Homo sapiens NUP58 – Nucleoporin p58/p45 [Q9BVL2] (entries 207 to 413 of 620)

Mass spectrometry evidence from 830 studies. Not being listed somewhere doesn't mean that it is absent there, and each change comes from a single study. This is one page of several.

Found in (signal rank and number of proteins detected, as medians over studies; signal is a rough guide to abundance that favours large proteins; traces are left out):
RC-K8 cells [no. 2900 of 7800 (1 study)]
medulloblastoma [no. 2900 of 7700 (2 studies, 2800 to 2900)]
CHLA-266 cells [no. 1700 of 2700 (1 study)]
NALM-6 cells [no. 3000 of 8100 (1 study)]
peripheral blood mononuclear cells [no. 2600 of 6100 (4 studies, 1900 to 3900)]
SK-N-BE(2)-C cells [no. 2200 of 4700 (1 study)]
OKF6/TERT1 cells [no. 2100 of 4100 (1 study)]
astrocytes (Homo sapiens with Human immunodeficiency virus 1 with Severe acute respiratory syndrome coronavirus 2) [no. 2400 of 5600 (1 study)]
peripheral blood leukemia cells [no. 2500 of 5600 (3 studies, 2200 to 2500)]
THP-1 cells [no. 2500 of 5900 (12 studies, middle half 2200 to 2800)]
hTERT-BJ-5ta fibroblasts [no. 1600 of 2300 (1 study)]
PeTa cells [no. 2000 of 3700 (1 study)]
fibroblasts (Homo sapiens with Murine respirovirus) [no. 2800 of 7300 (1 study)]
HUVEC [no. 2900 of 7500 (4 studies, 2600 to 3400)]
KM12 cells [no. 2700 of 6700 (1 study)]
SK-N-SH cells [no. 1900 of 3300 (1 study)]
naive pluripotent stem cells [no. 2200 of 4300 (1 study)]
U-87 MG cells [no. 2900 of 7900 (2 studies, 2800 to 3100)]
gastric cancer cell lines [no. 2900 of 7500 (1 study)]
Caco-2 cells [no. 2400 of 5200 (5 studies, 1000 to 3200)]
HK-2 cells [no. 2300 of 4600 (2 studies, 2200 to 2300)]
22Rv1 cells [no. 2400 of 5200 (7 studies, 780 to 3400)]
iPSC-derived podocytes [no. 2000 of 3400 (1 study)]
dermal fibroblasts [no. 2500 of 5700 (7 studies, 1700 to 4000)]
RD cells [no. 3000 of 7700 (2 studies, 2400 to 3500)]
SUM159PT cells [no. 2500 of 5600 (5 studies, 850 to 3500)]
A2780 cells [no. 2600 of 6100 (4 studies, 1400 to 3400)]
cardiac organoids [no. 2400 of 5100 (2 studies, 2300 to 2500)]
pericytes [no. 2700 of 6500 (1 study)]
LUHMES cells [no. 2300 of 4700 (2 studies, 2300 to 2400)]
colon organoids [no. 2900 of 7500 (1 study)]
Panc 10.05 cells [no. 2500 of 5500 (1 study)]
iPS cells [no. 2200 of 4300 (3 studies, 2100 to 2600)]
thymus [no. 1900 of 3100 (1 study)]
HepAD38 cells [no. 2300 of 4400 (1 study)]
cervical squamous cell carcinoma cells [no. 2700 of 6300 (1 study)]
KG-1a cells [no. 2600 of 6000 (1 study)]
endothelial colony forming cells [no. 3100 of 8300 (1 study)]
A549 cells [no. 2700 of 6400 (21 studies, middle half 2600 to 3400)]
pancreatic tumor [no. 3100 of 8200 (2 studies, 2500 to 3700)]
SIG-M5 cells [no. 2600 of 5800 (1 study)]
SK-N-SH cells (Homo sapiens with West Nile virus) [no. 1900 of 3200 (1 study)]
OMM2.5 cells [no. 2000 of 3400 (1 study)]
mature monocyte-derived dendritic cells (Homo sapiens with human herpesvirus 2) [no. 2100 of 3800 (1 study)]
A375 cells [no. 2700 of 6000 (13 studies, middle half 2400 to 3100)]
HD-MB03 cells [no. 2300 of 4300 (2 studies, 2100 to 2400)]
HPNE cells [no. 2400 of 4900 (1 study)]
D283 Med cells [no. 3400 of 9600 (1 study)]
iPSC-derived astrocytes (Homo sapiens with JC polyomavirus) [no. 3000 of 7600 (1 study)]
1321N1 cells [no. 3600 of 11000 (1 study)]
fibroblasts [no. 2800 of 6800 (5 studies, 2300 to 2900)]
MelJuSo cells [no. 2500 of 5000 (2 studies, 2300 to 2600)]
U937 cells [no. 2700 of 6100 (4 studies, 2000 to 3300)]
blood outgrowth endothelial cells [no. 3200 of 8300 (1 study)]
MOLT-16 cells [no. 2000 of 3400 (1 study)]
KARPAS-45 cells [no. 2000 of 3400 (1 study)]
OCI-AML2 cells [no. 2500 of 5200 (2 studies, 2400 to 2600)]
iPSC-derived cardiomyocyte differentiation culture [no. 2300 of 4400 (1 study)]
A549 cells (Homo sapiens with Human adenovirus C serotype 5) [no. 2600 of 5600 (1 study)]
H9 embryonic stem cells [no. 2300 of 4600 (1 study)]
SW1990 cells [no. 2900 of 7000 (1 study)]
neutrophils [no. 1900 of 2900 (3 studies, 750 to 1900)]
keratinocytes [no. 2200 of 4100 (4 studies, 1900 to 2500)]
bile duct [no. 2400 of 4600 (1 study)]
HEK293A cells [no. 2300 of 4400 (1 study)]
proximal tubular epithelial cells [no. 2800 of 6400 (1 study)]
P12-ICHIKAWA cells [no. 2000 of 3300 (1 study)]
liver endothelial cells [no. 3200 of 8400 (1 study)]
SK-MEL-2 cells [no. 2800 of 6600 (1 study)]
iPSC-derived myoblasts [no. 2700 of 5700 (1 study)]
NCI-H2030 cells [no. 2800 of 6200 (1 study)]
OCI-Ly1 cells [no. 3100 of 7900 (1 study)]
HEK293T cells (Homo sapiens with Severe acute respiratory syndrome coronavirus 2) [no. 2600 of 5200 (1 study)]
pancreatic duct-like organoids [no. 2300 of 4200 (1 study)]
NB4 cells [no. 2500 of 4900 (2 studies, 2400 to 2600)]
cerebral organoids [no. 2700 of 5700 (8 studies, middle half 2400 to 2800)]
2102Ep cells [no. 2000 of 3200 (1 study)]
UT-7 cells [no. 2700 of 5900 (1 study)]
MCF-7 cells [no. 2800 of 6400 (19 studies, middle half 2600 to 3200)]
KGN cells [no. 2300 of 4200 (2 studies, 1500 to 3200)]
skeletal muscle fibers [no. 2000 of 3200 (1 study)]
LNCaP AI cells [no. 2900 of 6700 (1 study)]
N/TERT keratinocytes [no. 2400 of 4700 (1 study)]
RPE1 cells [no. 2500 of 5100 (2 studies, 2200 to 2900)]
MUTZ-3 cells [no. 2300 of 4200 (1 study)]
H441 cells [no. 3100 of 7600 (3 studies, 710 to 4200)]
OECM-1 cells [no. 2900 of 6700 (1 study)]
HFFF-TERT fibroblasts (Homo sapiens with Vaccinia virus) [no. 3000 of 6900 (2 studies, 2500 to 3500)]
ARPE-19 cells [no. 2900 of 6600 (2 studies, 2200 to 3600)]
kidney organoids [no. 2100 of 3500 (1 study)]
KG-1 cells [no. 2800 of 6000 (1 study)]
Caco-2 cells (Homo sapiens with Severe acute respiratory syndrome coronavirus 2) [no. 2500 of 5100 (4 studies, 2500 to 2700)]
HT-29 cells [no. 3300 of 8300 (4 studies, 2900 to 3400)]
DU145 cells [no. 2800 of 6200 (2 studies, 2300 to 3400)]
DKFZ-BT40 cells [no. 2700 of 5600 (1 study)]
QBI-293 cells [no. 3000 of 7000 (1 study)]
NCI-H660 cells [no. 3500 of 9500 (1 study)]
OCI-AML3 cells [no. 2400 of 4300 (3 studies, 2100 to 2500)]
LS1034 cells [no. 3200 of 7900 (1 study)]
A375R cells [no. 2700 of 5600 (1 study)]
enteroids [no. 2900 of 6300 (1 study)]
mesenchymal stem cells [no. 3100 of 7200 (2 studies, 3000 to 3100)]
BT-474 cells [no. 2800 of 6100 (3 studies, 2000 to 3600)]
WaGa cells (Homo sapiens with Merkel cell polyomavirus) [no. 2300 of 4200 (1 study)]
HaCaT cells [no. 2800 of 5800 (5 studies, 1100 to 4500)]
lung endothelial cells [no. 3400 of 8500 (1 study)]
lentoid bodies [no. 3400 of 8700 (1 study)]
HMEC-1 cells [no. 2100 of 3300 (1 study)]
LOUCY cells [no. 2200 of 3600 (1 study)]
HaCaT cells (Homo sapiens with Human alphaherpesvirus 1) [no. 2800 of 5800 (1 study)]
Capan-2 cells [no. 2600 of 4900 (1 study)]
LGG275 astrocytoma cells [no. 2700 of 5300 (1 study)]
A-498 cells [no. 3200 of 7400 (1 study)]
astrocytes (Homo sapiens with Severe acute respiratory syndrome coronavirus 2) [no. 2700 of 5600 (1 study)]
AML blasts [no. 2800 of 5800 (2 studies, 2600 to 3000)]
pancreas [no. 2900 of 6300 (2 studies, 1400 to 4400)]
pancreatic stroma [no. 2700 of 5300 (1 study)]
SK-BR-3 cells [no. 2800 of 5600 (3 studies, 1800 to 3700)]
RCC4 cells [no. 2900 of 6300 (1 study)]
SW480 and SW620 cells [no. 2200 of 3700 (1 study)]
tumor pericytes [no. 2800 of 5600 (1 study)]
UM-UC-3 cells [no. 2700 of 5200 (1 study)]
SK-N-SH cells (Homo sapiens with Severe acute respiratory syndrome coronavirus 2) [no. 2500 of 4600 (1 study)]
hepatic stellate cells [no. 3000 of 6400 (1 study)]
H460 cells [no. 2600 of 4800 (2 studies, 2100 to 3000)]
giant cell tumor of bone cells [no. 3100 of 7000 (1 study)]
KM12SM cells [no. 3000 of 6700 (1 study)]
coronary artery smooth muscle cells [no. 2300 of 3800 (1 study)]
CCRF-CEM cells [no. 2300 of 3600 (1 study)]
gingival fibroblasts (Homo sapiens with Human alphaherpesvirus 1) [no. 2700 of 5200 (1 study)]
Expi293F cells [no. 2200 of 3400 (1 study)]
AsPC-1 cells [no. 2700 of 5300 (2 studies)]
CuFi-5 cells [no. 2300 of 3700 (1 study)]
liver sinusoidal endothelial cells [no. 3100 of 6800 (1 study)]
skull [no. 2400 of 4200 (2 studies, 2000 to 2800)]
skin fibroblasts [no. 2700 of 5100 (4 studies, 2600 to 3500)]
COR-L24 cells [no. 3500 of 8500 (1 study)]
articular chondrocytes [no. 3200 of 7200 (1 study)]
HFFF-TERT fibroblasts [no. 3100 of 6900 (2 studies, 2600 to 3600)]
neurons [no. 2900 of 5800 (1 study)]
cancer-associated fibroblasts [no. 3100 of 6700 (2 studies, 1700 to 4500)]
HepG2 cells [no. 3000 of 6400 (18 studies, middle half 2400 to 3300)]
MDA-MB-415 cells [no. 2400 of 4000 (1 study)]
double-positive cells [no. 2900 of 5800 (1 study)]
naive T cells [no. 2800 of 5400 (1 study)]
HGEK-16 gingival keratinocytes (Homo sapiens with Aggregatibacter aphrophilus) [no. 2200 of 3300 (1 study)]
chronic lymphocytic leukemia cells [no. 2400 of 3800 (3 studies, 1800 to 2700)]
OVCAR-3 cells [no. 3600 of 8700 (2 studies, 2400 to 4700)]
pleura [no. 2900 of 5500 (1 study)]
Ewing sarcoma cells [no. 3300 of 7300 (1 study)]
patient-derived tumoroids [no. 3100 of 6600 (1 study)]
bladder cancer cell lines [no. 2700 of 4900 (1 study)]
MEL202 R625G-DEG cells [no. 3400 of 7900 (1 study)]
astrocytes [no. 2900 of 5600 (1 study)]
LS180 cells [no. 4000 of 11000 (1 study)]
monocyte-derived mature dendritic cells (Homo sapiens with Human alphaherpesvirus 2) [no. 2400 of 3900 (1 study)]
hematopoietic stem cells [no. 2300 of 3500 (1 study)]
bone marrow plasma cells [no. 2700 of 4900 (2 studies, 1900 to 3500)]
SUP-T1 cells [no. 2100 of 3100 (1 study)]
liver spheroids [no. 3000 of 5900 (1 study)]
GAMG cells [no. 3200 of 7000 (2 studies)]
BT-549 cells [no. 3200 of 7000 (3 studies, 2500 to 3300)]
MIA PaCa-2 cells [no. 3000 of 6100 (8 studies, middle half 2700 to 3200)]
colon [no. 2900 of 5800 (2 studies, 2600 to 3300)]
skin-derived mast cells [no. 2500 of 4100 (1 study)]
exocrine pancreas parenchyma [no. 3000 of 5900 (1 study)]
Panc-1 cells [no. 3200 of 6600 (5 studies, 2400 to 4000)]
urothelial cells [no. 3400 of 7500 (1 study)]
ERα-CALUX cells [no. 2700 of 4700 (1 study)]
monocyte-derived mature dendritic cells (Homo sapiens with Human alphaherpesvirus 1) [no. 2400 of 3900 (1 study)]
ovarian tumor [no. 3400 of 7300 (3 studies, 3200 to 3400)]
KM12C cells [no. 3200 of 6800 (1 study)]
A549 cells (Homo sapiens with Simian adenovirus Y25 with Severe acute respiratory syndrome coronavirus 2) [no. 3100 of 6400 (1 study)]
HCC1937 cells [no. 2500 of 4100 (1 study)]
telencephalic organoids [no. 3000 of 5900 (1 study)]
ovarian clear cell carcinoma cells [no. 3100 of 6100 (1 study)]
A431/CCKBR cells [no. 2300 of 3500 (1 study)]
monocytes [no. 2500 of 3900 (1 study)]
monocyte-derived macrophages [no. 3000 of 5800 (4 studies, 2200 to 4000)]
pancreatic neuroendocrine neoplasm [no. 3300 of 7000 (1 study)]
HPB-ALL cells [no. 2300 of 3200 (1 study)]
urothelial cells (Homo sapiens with BK polyomavirus) [no. 3400 of 7500 (1 study)]
HUVEC-CS cells [no. 3100 of 5900 (1 study)]
JeKo-1 cells [no. 3000 of 5500 (1 study)]
bronchial epithelial cells (Homo sapiens with Severe acute respiratory syndrome-related coronavirus) [no. 2900 of 5400 (1 study)]
hepatocyte-like cells [no. 2300 of 3300 (1 study)]
PEER cells [no. 2300 of 3400 (1 study)]
SKOV3-IP1 cells [no. 3200 of 6300 (1 study)]
C-28/I2 cells [no. 2500 of 3800 (1 study)]
bronchial epithelial cells (Homo sapiens with Severe acute respiratory syndrome coronavirus 2) [no. 2900 of 5400 (1 study)]
HPAF-II cells [no. 2800 of 4900 (1 study)]
MDA-MB-468 cells [no. 3300 of 6700 (3 studies, 2700 to 3500)]
HSB-2 cells [no. 2300 of 3300 (1 study)]
HFFF2 cells [no. 3300 of 6700 (1 study)]
pancreatic cancer cell lines [no. 2400 of 3500 (1 study)]
activated CD4+ T cells [no. 2400 of 3400 (1 study)]
SCC13 cells [no. 2700 of 4400 (1 study)]
bronchial epithelial cells [no. 3000 of 5500 (1 study)]
PEO1 cells [no. 3200 of 6300 (1 study)]
iPSC-derived midbrain dopaminergic neurons [no. 3300 of 6800 (2 studies, 3000 to 3700)]
myotubes [no. 2500 of 3700 (2 studies, 1800 to 3200)]
colorectal adenoma [no. 3200 of 6300 (2 studies, 2900 to 3500)]
pancreatic cancer cells [no. 3200 of 6300 (3 studies, 2000 to 4300)]
SK-N-BE(2) cells (Homo sapiens with Human alphaherpesvirus 3) [no. 3100 of 5600 (1 study)]
prostate cancer organoids [no. 3400 of 7100 (1 study)]
iPSC-derived neurons [no. 3400 of 6900 (5 studies, 1800 to 4500)]
blood neutrophils [no. 2700 of 4200 (6 studies, 2000 to 3300)]